# Chlamydomonas reinhardtii CHLRE_03g145127v5, PLD phosphodiesterase domain-containing protein

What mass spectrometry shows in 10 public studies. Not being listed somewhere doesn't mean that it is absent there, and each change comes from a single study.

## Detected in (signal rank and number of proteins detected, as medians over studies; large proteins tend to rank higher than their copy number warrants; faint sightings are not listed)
cultured cells: no. 920 of 3400 (7 studies, 350 to 2600)

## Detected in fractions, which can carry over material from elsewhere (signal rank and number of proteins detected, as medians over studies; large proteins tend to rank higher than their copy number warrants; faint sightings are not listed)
cultured cells, cilia: no. 4 of 820 (1 study)
cilia: no. 21 of 1100 (1 study)
cultured cells, extracellular vesicles: no. 350 of 1400 (1 study)